Ribonuclease P protein subunit p40 (Rpp40), Mus musculus

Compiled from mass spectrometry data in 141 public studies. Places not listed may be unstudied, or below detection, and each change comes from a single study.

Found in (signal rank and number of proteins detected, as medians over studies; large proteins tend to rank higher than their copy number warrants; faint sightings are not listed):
marginal zone B cells | no. 100 of 4900 (1 study)
splenic marginal zone B cells | no. 100 of 4900 (1 study)
preCFU-E bone marrow progenitors | no. 580 of 4400 (1 study)
Pfa1 embryonic fibroblasts | no. 490 of 1900 (1 study)
preMegE bone marrow progenitors | no. 770 of 4200 (1 study)
spinal cord stem cell cultures | no. 2100 of 7700 (1 study)
C2C12 cells | no. 2100 of 7200 (1 study)
IMG microglial cells | no. 2500 of 7700 (2 studies, 2000 to 3000)
calvarial osteoblasts | no. 2100 of 4800 (1 study)
pluripotent stem cells | no. 2600 of 7000 (1 study)
spermatocytes | no. 2700 of 7000 (1 study)
activated B cells | no. 2900 of 7800 (2 studies, 2500 to 3200)
immortalized bone marrow-derived macrophages | no. 2500 of 5700 (2 studies, 2300 to 2800)
B cells | no. 2800 of 6800 (2 studies, 2300 to 3300)
mIMCD-3 cells | no. 2400 of 5100 (2 studies, 1800 to 3100)
spermatogonia | no. 3000 of 7300 (1 study)
NIH-3T3 cells | no. 3000 of 6800 (1 study)
pancreas | no. 3200 of 7900 (1 study)
primary myoblasts | no. 2900 of 6000 (1 study)
lymph node T cells | no. 3100 of 7000 (1 study)
BV-2 cells | no. 2900 of 6200 (3 studies, 680 to 2900)
posterior presomitic mesoderm | no. 3200 of 7400 (1 study)
somites | no. 3200 of 7500 (1 study)
embryonic stem cells | no. 2700 of 5200 (19 studies, middle half 2500 to 3000)
gastruloids | no. 2700 of 5000 (1 study)
LLC cells | no. 2800 of 5500 (1 study)
anterior presomitic mesoderm | no. 3300 of 7500 (1 study)
activated CD4+ T cells | no. 2700 of 4800 (1 study)
blood progenitor cells | no. 3600 of 8300 (1 study)
B16-F10 cells | no. 3500 of 7400 (1 study)
LM3 cells | no. 3100 of 5800 (1 study)
Ba/F3 cells | no. 3000 of 5300 (2 studies, 2700 to 3400)
retinal progenitor cells | no. 2900 of 4700 (1 study)
spinal cord macrophages | no. 3800 of 8400 (1 study)
CGR8 cells | no. 3300 of 6000 (1 study)
T cells | no. 3500 of 6800 (2 studies, 3400 to 3600)
immortalized macrophages | no. 3000 of 4900 (1 study)
kidney medullary cells | no. 2800 of 4200 (1 study)
RAW264.7 cells | no. 3300 of 5700 (2 studies, 3100 to 3500)
bone marrow-derived macrophages | no. 3700 of 7100 (4 studies, 3400 to 5200)
cytotoxic T cells | no. 3600 of 6800 (3 studies, 3600 to 3800)
Neuro-2a cells | no. 3800 of 7200 (2 studies, 3000 to 4600)
BMA3.1A7 cells | no. 3300 of 5500 (1 study)
CD4+ T cells | no. 3800 of 7100 (4 studies, 2100 to 4500)
E0771 cells | no. 3500 of 6000 (1 study)
MH22a cells | no. 3600 of 6300 (1 study)
small cell lung cancer cells | no. 3500 of 5700 (1 study)
muscle stem cells | no. 3500 of 5900 (2 studies, 3100 to 3900)
CD8+ T cells | no. 3800 of 6800 (9 studies, middle half 3500 to 4200)
spleen B cells | no. 3600 of 5900 (2 studies, 3300 to 3800)
spleen | no. 4200 of 8300 (3 studies, 3300 to 5000)
B16 cells | no. 3500 of 5600 (1 study)
embryo | no. 3600 of 5700 (1 study)
thymus | no. 4300 of 8000 (1 study)
small intestine | no. 4000 of 6900 (1 study)
microglia | no. 4200 of 7400 (3 studies, 3100 to 4800)
podocytes | no. 4200 of 7400 (1 study)
neocortex | no. 3500 of 5100 (1 study)
J774A.1 cells | no. 3800 of 5900 (1 study)
head | no. 3800 of 5800 (1 study)
embryonic fibroblasts | no. 4100 of 6800 (10 studies, middle half 3800 to 4300)
pancreatic cancer cells | no. 4200 of 7100 (1 study)
hematopoietic progenitor cells | no. 4100 of 6600 (1 study)
colon epithelium (Mus musculus with Citrobacter rodentium) | no. 4000 of 6300 (1 study)
lung adenocarcinoma cells | no. 3800 of 5500 (1 study)
intestinal epithelial cells | no. 4300 of 7300 (1 study)
ovary | no. 4500 of 7900 (1 study)
ML-1 cells | no. 4300 of 7000 (1 study)
Th17 cells | no. 4000 of 6000 (1 study)
neuroblastoma tumor | no. 4700 of 8200 (2 studies, 3400 to 6000)
colon | no. 5000 of 9400 (2 studies, 4400 to 5700)
AML cells | no. 3900 of 5600 (1 study)
testis | no. 5000 of 8900 (2 studies, 4300 to 5700)
Hepa 1-6 cells | no. 4700 of 7800 (1 study)
splenic red pulp macrophages | no. 4400 of 6400 (1 study)
kidney | no. 5300 of 8700 (2 studies, 4000 to 6600)
round spermatids | no. 4800 of 7000 (1 study)
embryo head | no. 5000 of 7400 (1 study)
liver | no. 5400 of 8600 (6 studies, 3200 to 6500)
dorsal root ganglion | no. 5800 of 8800 (2 studies, 5300 to 6300)
brain | no. 6600 of 10000 (2 studies, 5800 to 7400)

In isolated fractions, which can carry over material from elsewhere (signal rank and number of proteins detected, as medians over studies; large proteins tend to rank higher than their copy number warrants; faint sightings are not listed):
C2C12 cells, nucleus | no. 650 of 5800 (1 study)
embryonic fibroblasts, chromatin gradient fraction 2 | no. 570 of 1900 (1 study)
embryonic stem cells, chromatin | no. 1600 of 6100 (2 studies, 1100 to 2100)
pluripotent stem cells, chromatin | no. 1600 of 5600 (1 study)
bone marrow, cytoplasm | no. 2300 of 8000 (1 study)

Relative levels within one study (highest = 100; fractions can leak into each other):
BV-2 cells 100, microglia 7, cultured microglia 1

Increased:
Ant2 knockout vs wild type, in CD8 T cells from spleen of mice: quantified only in Ant2 knockout (n=5)
day 3 vs day 0 of reprogramming, wild-type, in mouse embryonic fibroblasts and early iPSC colonies during reprogramming with Yamanaka factors: 2.4× (n=3)
day 3 vs day 0 of reprogramming, CYLD-deficient, in mouse embryonic fibroblasts and early iPSC colonies during reprogramming with Yamanaka factors: 1.9× (n=3)
LPS (24 h) vs untreated, in immortalized mouse macrophages (wild type): 1.6× (n=3)
LPS (24 h) vs untreated, in MARCKS knockout cells, in immortalized mouse macrophages with CRISPR MARCKS knockout: 1.5× (n=3)
liver-specific Lonp1 knockout vs wild type, in liver of mice: 1.6× (n=3)
Ndufs4 knockout vs non-targeting control, in allograft tumors of mouse melanoma cells grown in C57BL/6 mice: 1.4× (n=4)

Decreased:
anti-CD40 (40 h) vs naive, in B cells purified from lymph nodes of adult C57BL/6 mice: 1.7× (n=3)
anti-CD40 + IL-4 (40 h) vs naive, in B cells purified from lymph nodes of adult C57BL/6 mice: 1.6× (n=3)
Compound 27 Elovl1 inhibitor (7 days) vs vehicle, in membrane fraction of bone marrow cells from INR leukemic mice co-cultured with bone marrow endothelial cells: 1.6× (n=3)
dTAG-V1 (24 h) vs DMSO, in ZFP143-FKBP knock-in E14 mouse embryonic stem cells: 2× (n=4)
ethanol vs untreated, in Bbs4 knockout cells, in mouse kidney medullary (KM) cells: quantified only in Bbs4 KO untreated (n=3)
IgE and IL-33 vs untreated, in cultured primary mouse mast cells: 2.4× (n=4)
IL-4 and IL-33 vs untreated, in cultured primary mouse mast cells: 3× (n=4)
IgE, IL-4 and IL-33 vs untreated, in cultured primary mouse mast cells: 2.7× (n=4)
postnatal day 5 vs day 2, in oocytes isolated from mouse ovaries: 4× (n=6)

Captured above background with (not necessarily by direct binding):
Klf2 pull-down vs control pull-down, in nuclear extracts of mouse embryonic stem cells incubated with beads: 3.7× (n=2, technical repeats)

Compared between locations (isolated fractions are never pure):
RFP-positive vs reporter-negative cells, in FACS-sorted cells from mouse embryonic stem cell-derived gastruloids: 1.5× higher (n=3)